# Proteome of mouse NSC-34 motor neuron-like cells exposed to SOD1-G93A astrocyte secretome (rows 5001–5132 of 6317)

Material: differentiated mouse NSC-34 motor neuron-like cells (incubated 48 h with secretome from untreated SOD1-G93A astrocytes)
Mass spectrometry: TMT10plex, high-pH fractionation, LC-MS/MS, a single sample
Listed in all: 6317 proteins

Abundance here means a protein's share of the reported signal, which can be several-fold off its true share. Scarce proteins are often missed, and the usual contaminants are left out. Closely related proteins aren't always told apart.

{"rank": 5001, "gene": "Rhbdf2", "accession": "Q80WQ6", "name": "Inactive rhomboid protein 2", "amount (ppm)": 26}
{"rank": 5002, "gene": "Cwc15", "accession": "Q9JHS9", "name": "Spliceosome-associated protein CWC15 homolog", "amount (ppm)": 26}
{"rank": 5003, "gene": "Atp5mg", "accession": "Q9CPQ8", "name": "ATP synthase F(0) complex subunit g, mitochondrial", "amount (ppm)": 26}
{"rank": 5004, "gene": "Q922M7", "accession": "Q922M7", "name": "Ashwin", "amount (ppm)": 26}
{"rank": 5005, "gene": "Rnf216", "accession": "P58283", "name": "E3 ubiquitin-protein ligase RNF216", "amount (ppm)": 26}
{"rank": 5006, "gene": "Nacc1", "accession": "Q7TSZ8", "name": "Nucleus accumbens-associated protein 1", "amount (ppm)": 26}
{"rank": 5007, "gene": "Tuba8", "accession": "Q9JJZ2", "name": "Tubulin alpha-8 chain", "amount (ppm)": 26}
{"rank": 5008, "gene": "Afg1l", "accession": "Q3V384", "name": "AFG1-like ATPase", "amount (ppm)": 26}
{"rank": 5009, "gene": "CLCN6", "accession": "A2A7F6", "name": "Chloride channel protein", "amount (ppm)": 26}
{"rank": 5010, "gene": "Poglut3", "accession": "G5E897", "name": "Protein O-glucosyltransferase 3", "amount (ppm)": 26}
{"rank": 5011, "gene": "Wdr91", "accession": "Q7TMQ7", "name": "WD repeat-containing protein 91", "amount (ppm)": 26}
{"rank": 5012, "gene": "Dcaf1", "accession": "Q80TR8", "name": "DDB1- and CUL4-associated factor 1", "amount (ppm)": 26}
{"rank": 5013, "gene": "Wdtc1", "accession": "Q80ZK9", "name": "WD and tetratricopeptide repeats protein 1", "amount (ppm)": 26}
{"rank": 5014, "gene": "Mrs2", "accession": "Q5NCE8", "name": "Magnesium transporter MRS2 homolog, mitochondrial", "amount (ppm)": 26}
{"rank": 5015, "gene": "Txndc11", "accession": "Q8K2W3", "name": "Thioredoxin domain-containing protein 11", "amount (ppm)": 26}
{"rank": 5016, "gene": "Fbll1", "accession": "Q80WS3", "name": "RNA 2'-O-methyltransferase FBLL1", "amount (ppm)": 26}
{"rank": 5017, "gene": "PAPOLA", "accession": "E9PWC8", "name": "Poly(A) polymerase alpha", "amount (ppm)": 26}
{"rank": 5018, "gene": "Myo1g", "accession": "Q5SUA5", "name": "Unconventional myosin-Ig", "amount (ppm)": 26}
{"rank": 5019, "gene": "Tmed8", "accession": "Q3UHI4", "name": "Protein TMED8", "amount (ppm)": 26}
{"rank": 5020, "gene": "Ep300", "accession": "B2RWS6", "name": "Histone acetyltransferase p300", "amount (ppm)": 26}
{"rank": 5021, "gene": "Birc2", "accession": "Q62210", "name": "Baculoviral IAP repeat-containing protein 2", "amount (ppm)": 26}
{"rank": 5022, "gene": "Tgs1", "accession": "Q923W1", "name": "Trimethylguanosine synthase", "amount (ppm)": 26}
{"rank": 5023, "gene": "Scd1", "accession": "P13516", "name": "Acyl-CoA desaturase 1", "amount (ppm)": 26}
{"rank": 5024, "gene": "Hspa12b", "accession": "Q9CZJ2", "name": "Heat shock 70 kDa protein 12B", "amount (ppm)": 26}
{"rank": 5025, "gene": "Casc3", "accession": "Q8K3W3", "name": "Protein CASC3", "amount (ppm)": 26}
{"rank": 5026, "gene": "Crb2", "accession": "Q80YA8", "name": "Protein crumbs homolog 2", "amount (ppm)": 26}
{"rank": 5027, "gene": "Exoc6b", "accession": "A6H5Z3", "name": "Exocyst complex component 6B", "amount (ppm)": 26}
{"rank": 5028, "gene": "Col4a1", "accession": "P02463", "name": "Collagen alpha-1(IV) chain", "amount (ppm)": 26}
{"rank": 5029, "gene": "WDR13", "accession": "Q32P16", "name": "WD repeat domain 13", "amount (ppm)": 26}
{"rank": 5030, "gene": "Znf462", "accession": "B1AWL2", "name": "Zinc finger protein 462", "amount (ppm)": 26}
{"rank": 5031, "gene": "Aqp1", "accession": "Q02013", "name": "Aquaporin-1", "amount (ppm)": 26}
{"rank": 5032, "gene": "Arhgef17", "accession": "Q80U35", "name": "Rho guanine nucleotide exchange factor 17", "amount (ppm)": 26}
{"rank": 5033, "gene": "Ppm1h", "accession": "Q3UYC0", "name": "Protein phosphatase 1H", "amount (ppm)": 26}
{"rank": 5034, "gene": "Coa3", "accession": "Q9D2R6", "name": "Cytochrome c oxidase assembly factor 3 homolog, mitochondrial", "amount (ppm)": 26}
{"rank": 5035, "gene": "Mbnl2", "accession": "Q8C181", "name": "Muscleblind-like protein 2", "amount (ppm)": 26}
{"rank": 5036, "gene": "AGAP1", "accession": "A0A087WRF2", "name": "Arf-GAP with GTPase, ANK repeat and PH domain-containing protein 1", "amount (ppm)": 26}
{"rank": 5037, "gene": "Galc", "accession": "P54818", "name": "Galactocerebrosidase", "amount (ppm)": 26}
{"rank": 5038, "gene": "Scamp5", "accession": "Q9JKD3", "name": "Secretory carrier-associated membrane protein 5", "amount (ppm)": 26}
{"rank": 5039, "gene": "LGALS8", "accession": "A8DIL0", "name": "Galectin", "amount (ppm)": 26}
{"rank": 5040, "gene": "Nanp", "accession": "Q9CPT3", "name": "N-acylneuraminate-9-phosphatase", "amount (ppm)": 26}
{"rank": 5041, "gene": "Lamtor5", "accession": "Q9D1L9", "name": "Ragulator complex protein LAMTOR5", "amount (ppm)": 26}
{"rank": 5042, "gene": "Rpp14", "accession": "Q9CQH8", "name": "Ribonuclease P protein subunit p14", "amount (ppm)": 26}
{"rank": 5043, "gene": "Tsen2", "accession": "Q6P7W5", "name": "tRNA-splicing endonuclease subunit Sen2", "amount (ppm)": 26}
{"rank": 5044, "gene": "Ctu1", "accession": "Q99J10", "name": "Cytoplasmic tRNA 2-thiolation protein 1", "amount (ppm)": 26}
{"rank": 5045, "gene": "CADPS", "accession": "J3QJW3", "name": "Calcium-dependent secretion activator 1", "amount (ppm)": 26}
{"rank": 5046, "gene": "Trpc4ap", "accession": "Q9JLV2", "name": "Short transient receptor potential channel 4-associated protein", "amount (ppm)": 26}
{"rank": 5047, "gene": "Trp53bp2", "accession": "E9QJU8", "name": "Apoptosis-stimulating of p53 protein 2", "amount (ppm)": 26}
{"rank": 5048, "gene": "RAB29", "accession": "E9QLQ7", "name": "Ras-related protein Rab-7L1", "amount (ppm)": 26}
{"rank": 5049, "gene": "IFI47", "accession": "Q61635", "name": "GTP-binding protein", "amount (ppm)": 26}
{"rank": 5050, "gene": "Enpp4", "accession": "Q8BTJ4", "name": "Bis(5'-adenosyl)-triphosphatase enpp4", "amount (ppm)": 26}
{"rank": 5051, "gene": "Ndufb4", "accession": "Q9CQC7", "name": "NADH dehydrogenase [ubiquinone] 1 beta subcomplex subunit 4", "amount (ppm)": 26}
{"rank": 5052, "gene": "Melk", "accession": "Q61846", "name": "Maternal embryonic leucine zipper kinase", "amount (ppm)": 26}
{"rank": 5053, "gene": "TAF12", "accession": "E9QNT5", "name": "Transcription initiation factor TFIID subunit 12", "amount (ppm)": 26}
{"rank": 5054, "gene": "Retsat", "accession": "Q64FW2", "name": "All-trans-retinol 13,14-reductase", "amount (ppm)": 26}
{"rank": 5055, "gene": "Dhx58", "accession": "Q99J87", "name": "ATP-dependent RNA helicase DHX58", "amount (ppm)": 26}
{"rank": 5056, "gene": "RPRD1B", "accession": "A0A0R4J195", "name": "Regulation of nuclear pre-mRNA domain-containing protein 1B", "amount (ppm)": 26}
{"rank": 5057, "gene": "SIRT3", "accession": "D3YVQ5", "name": "NAD-dependent protein deacetylase sirtuin-3", "amount (ppm)": 26}
{"rank": 5058, "gene": "PVR", "accession": "Q8K094", "name": "Nectin-2", "amount (ppm)": 26}
{"rank": 5059, "gene": "Tex264", "accession": "E9Q137", "name": "Testis-expressed protein 264 homolog", "amount (ppm)": 25}
{"rank": 5060, "gene": "CCDC127", "accession": "E0CYX9", "name": "Coiled-coil domain-containing protein 127", "amount (ppm)": 25}
{"rank": 5061, "gene": "Adcy6", "accession": "Q01341", "name": "Adenylate cyclase type 6", "amount (ppm)": 25}
{"rank": 5062, "gene": "STARD10", "accession": "E9PVP0", "name": "PCTP-like protein", "amount (ppm)": 25}
{"rank": 5063, "gene": "Nid1", "accession": "P10493", "name": "Nidogen-1", "amount (ppm)": 25}
{"rank": 5064, "gene": "Epb41l5", "accession": "Q8BGS1", "name": "Band 4.1-like protein 5", "amount (ppm)": 25}
{"rank": 5065, "gene": "METTL17", "accession": "E9Q0X9", "name": "Methyltransferase-like protein 17, mitochondrial", "amount (ppm)": 25}
{"rank": 5066, "gene": "TTC14", "accession": "E9PXW3", "name": "Tetratricopeptide repeat protein 14", "amount (ppm)": 25}
{"rank": 5067, "gene": "BTBD10", "accession": "E9Q6L8", "name": "BTB/POZ domain-containing protein 10", "amount (ppm)": 25}
{"rank": 5068, "gene": "ARHGEF26", "accession": "D3YYY8", "name": "Protein Arhgef26", "amount (ppm)": 25}
{"rank": 5069, "gene": "Alg10b", "accession": "Q3UGP8", "name": "Dol-P-Glc:Glc(2)Man(9)GlcNAc(2)-PP-Dol alpha-1,2-glucosyltransferase", "amount (ppm)": 25}
{"rank": 5070, "gene": "Smpd1", "accession": "Q04519", "name": "Sphingomyelin phosphodiesterase", "amount (ppm)": 25}
{"rank": 5071, "gene": "Cercam", "accession": "A3KGW5", "name": "Inactive glycosyltransferase 25 family member 3", "amount (ppm)": 25}
{"rank": 5072, "gene": "Pnpla2", "accession": "Q8BJ56", "name": "Patatin-like phospholipase domain-containing protein 2", "amount (ppm)": 25}
{"rank": 5073, "gene": "Smndc1", "accession": "Q8BGT7", "name": "Survival of motor neuron-related-splicing factor 30", "amount (ppm)": 25}
{"rank": 5074, "gene": "Cmpk2", "accession": "Q3U5Q7", "name": "UMP-CMP kinase 2, mitochondrial", "amount (ppm)": 25}
{"rank": 5075, "gene": "Scfd2", "accession": "Q8BTY8", "name": "Sec1 family domain-containing protein 2", "amount (ppm)": 25}
{"rank": 5076, "gene": "Nudt2", "accession": "P56380", "name": "Bis(5'-nucleosyl)-tetraphosphatase [asymmetrical]", "amount (ppm)": 25}
{"rank": 5077, "gene": "IRAK1", "accession": "B1AUW6", "name": "Interleukin-1 receptor-associated kinase 1", "amount (ppm)": 25}
{"rank": 5078, "gene": "Golga7", "accession": "Q91W53", "name": "Golgin subfamily A member 7", "amount (ppm)": 25}
{"rank": 5079, "gene": "Fam136a", "accession": "Q9CR98", "name": "Protein FAM136A", "amount (ppm)": 25}
{"rank": 5080, "gene": "Mmp14", "accession": "P53690", "name": "Matrix metalloproteinase-14", "amount (ppm)": 25}
{"rank": 5081, "gene": "Itgb8", "accession": "Q0VBD0", "name": "Integrin beta-8", "amount (ppm)": 25}
{"rank": 5082, "gene": "Plxnd1", "accession": "Q3UH93", "name": "Plexin-D1", "amount (ppm)": 25}
{"rank": 5083, "gene": "Mettl14", "accession": "Q3UIK4", "name": "N(6)-adenosine-methyltransferase non-catalytic subunit METTL14", "amount (ppm)": 25}
{"rank": 5084, "gene": "Mthfs", "accession": "B2KF83", "name": "5-formyltetrahydrofolate cyclo-ligase", "amount (ppm)": 25}
{"rank": 5085, "gene": "BRPF1", "accession": "A0A0N4SUS4", "name": "Protein Brpf1", "amount (ppm)": 25}
{"rank": 5086, "gene": "GMEB2", "accession": "A2AS07", "name": "Glucocorticoid modulatory element-binding protein 2", "amount (ppm)": 25}
{"rank": 5087, "gene": "RALGAPA2", "accession": "A0A0A0MQD7", "name": "Ral GTPase-activating protein subunit alpha-2", "amount (ppm)": 25}
{"rank": 5088, "gene": "SNX14", "accession": "G3UX33", "name": "Sorting nexin-14", "amount (ppm)": 25}
{"rank": 5089, "gene": "Cpq", "accession": "Q9WVJ3", "name": "Carboxypeptidase Q", "amount (ppm)": 25}
{"rank": 5090, "gene": "Mtres1", "accession": "Q9CQF4", "name": "Mitochondrial transcription rescue factor 1", "amount (ppm)": 25}
{"rank": 5091, "gene": "Nedd1", "accession": "P33215", "name": "Protein NEDD1", "amount (ppm)": 25}
{"rank": 5092, "gene": "Aar2", "accession": "Q9D2V5", "name": "Protein AAR2 homolog", "amount (ppm)": 25}
{"rank": 5093, "gene": "KNOP1", "accession": "H7BX94", "name": "Lysine-rich nucleolar protein 1", "amount (ppm)": 25}
{"rank": 5094, "gene": "NDRG1", "accession": "Q545R3", "name": "N-myc downstream regulated gene 1", "amount (ppm)": 25}
{"rank": 5095, "gene": "Cd2bp2", "accession": "Q9CWK3", "name": "CD2 antigen cytoplasmic tail-binding protein 2", "amount (ppm)": 25}
{"rank": 5096, "gene": "Tor4a", "accession": "Q8BH02", "name": "Torsin-4A", "amount (ppm)": 25}
{"rank": 5097, "gene": "Grcc10", "accession": "O35127", "name": "Protein C10", "amount (ppm)": 25}
{"rank": 5098, "gene": "FAM126A", "accession": "A0A0R4J0A5", "name": "Hyccin", "amount (ppm)": 25}
{"rank": 5099, "gene": "Zcchc2", "accession": "Q69ZB8", "name": "Zinc finger CCHC domain-containing protein 2", "amount (ppm)": 25}
{"rank": 5100, "gene": "Kif20a", "accession": "P97329", "name": "Kinesin-like protein KIF20A", "amount (ppm)": 25}
{"rank": 5101, "gene": "Apba3", "accession": "O88888", "name": "Amyloid-beta A4 precursor protein-binding family A member 3", "amount (ppm)": 25}
{"rank": 5102, "gene": "Mcat", "accession": "Q8R3F5", "name": "Malonyl-CoA-acyl carrier protein transacylase, mitochondrial", "amount (ppm)": 25}
{"rank": 5103, "gene": "Usp32", "accession": "F8VPZ3", "name": "Ubiquitin carboxyl-terminal hydrolase 32", "amount (ppm)": 25}
{"rank": 5104, "gene": "Ehd3", "accession": "Q9QXY6", "name": "EH domain-containing protein 3", "amount (ppm)": 25}
{"rank": 5105, "gene": "Setx", "accession": "A2AKX3", "name": "Probable helicase senataxin", "amount (ppm)": 25}
{"rank": 5106, "gene": "Dcp1a", "accession": "Q91YD3", "name": "mRNA-decapping enzyme 1A", "amount (ppm)": 25}
{"rank": 5107, "gene": "Rnf31", "accession": "Q924T7", "name": "E3 ubiquitin-protein ligase RNF31", "amount (ppm)": 25}
{"rank": 5108, "gene": "ABHD14B", "accession": "A0A087WPF8", "name": "Protein ABHD14B", "amount (ppm)": 25}
{"rank": 5109, "gene": "SHROOM3", "accession": "E9QMY5", "name": "Protein Shroom3", "amount (ppm)": 25}
{"rank": 5110, "gene": "RIN2", "accession": "F8WGD2", "name": "Ras and Rab interactor 2", "amount (ppm)": 25}
{"rank": 5111, "gene": "Il1rap", "accession": "Q61730", "name": "Interleukin-1 receptor accessory protein", "amount (ppm)": 25}
{"rank": 5112, "gene": "Nme1", "accession": "P15532", "name": "Nucleoside diphosphate kinase A", "amount (ppm)": 25}
{"rank": 5113, "gene": "AMN1", "accession": "B8JKU8", "name": "Protein Amn1", "amount (ppm)": 25}
{"rank": 5114, "gene": "Map2k5", "accession": "Q9WVS7", "name": "Dual specificity mitogen-activated protein kinase kinase 5", "amount (ppm)": 24}
{"rank": 5115, "gene": "TNFAIP8", "accession": "D3YWJ5", "name": "Tumor necrosis factor alpha-induced protein 8", "amount (ppm)": 24}
{"rank": 5116, "gene": "Mras", "accession": "O08989", "name": "Ras-related protein M-Ras", "amount (ppm)": 24}
{"rank": 5117, "gene": "Mcam", "accession": "Q8R2Y2", "name": "Cell surface glycoprotein MUC18", "amount (ppm)": 24}
{"rank": 5118, "gene": "Snx30", "accession": "Q8CE50", "name": "Sorting nexin-30", "amount (ppm)": 24}
{"rank": 5119, "gene": "NFIB", "accession": "A2BG75", "name": "Nuclear factor 1", "amount (ppm)": 24}
{"rank": 5120, "gene": "GM340", "accession": "F6RGI3", "name": "Protein Gm340", "amount (ppm)": 24}
{"rank": 5121, "gene": "DCUN1D3", "accession": "D3YWG7", "name": "DCN1-like protein", "amount (ppm)": 24}
{"rank": 5122, "gene": "Hps6", "accession": "Q8BLY7", "name": "BLOC-2 complex member HPS6", "amount (ppm)": 24}
{"rank": 5123, "gene": "Dda1", "accession": "Q9D9Z5", "name": "DET1- and DDB1-associated protein 1", "amount (ppm)": 24}
{"rank": 5124, "gene": "Cnpy4", "accession": "Q8BQ47", "name": "Protein canopy homolog 4", "amount (ppm)": 24}
{"rank": 5125, "gene": "ENTPD5", "accession": "Q3TQC7", "name": "Ectonucleoside triphosphate diphosphohydrolase 5", "amount (ppm)": 24}
{"rank": 5126, "gene": "Ccdc186", "accession": "Q8C9S4", "name": "Coiled-coil domain-containing protein 186", "amount (ppm)": 24}
{"rank": 5127, "gene": "Dennd2a", "accession": "Q8C4S8", "name": "DENN domain-containing protein 2A", "amount (ppm)": 24}
{"rank": 5128, "gene": "Yipf4", "accession": "Q8C407", "name": "Protein YIPF4", "amount (ppm)": 24}
{"rank": 5129, "gene": "Fam177a1", "accession": "Q8BR63", "name": "Protein FAM177A1", "amount (ppm)": 24}
{"rank": 5130, "gene": "Yeats4", "accession": "Q9CR11", "name": "YEATS domain-containing protein 4", "amount (ppm)": 24}
{"rank": 5131, "gene": "Map3k20", "accession": "Q9ESL4", "name": "Mitogen-activated protein kinase kinase kinase 20", "amount (ppm)": 24}
{"rank": 5132, "gene": "Clasrp", "accession": "Q8CFC7", "name": "CLK4-associating serine/arginine rich protein", "amount (ppm)": 24}